Short-chain and medium-chain fatty acids in serum of female control C57BL/6 mice

Serum from female C57BL/6 mice given only water by oral gavage, as controls in a microplastic-ingestion study, was analysed by targeted GC-MS after chemical derivatization. The panel covers short-chain fatty acids such as propionate, butyrate and branched-chain acids, which in blood come largely from gut bacterial fermentation, along with medium-chain fatty acids, lactate and succinate.

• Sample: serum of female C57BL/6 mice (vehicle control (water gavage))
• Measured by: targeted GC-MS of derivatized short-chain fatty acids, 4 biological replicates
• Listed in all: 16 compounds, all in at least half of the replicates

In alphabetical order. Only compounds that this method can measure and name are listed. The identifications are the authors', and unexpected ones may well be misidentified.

• 2-Methylbutyric acid
• 2-Methylhexanoic acid
• 4-Methylhexanoic acid
• 4-Methylpentanoic acid
• Butyric acid
• Capric acid
• Caproic acid
• FA 9:0
• Heptanoic acid
• Isobutyric acid
• Isovaleric acid
• Lactic acid
• Octanoic acid
• Propionic acid
• Succinic acid
• Valeric acid

The list is a fixed targeted panel and is not ranked by amount.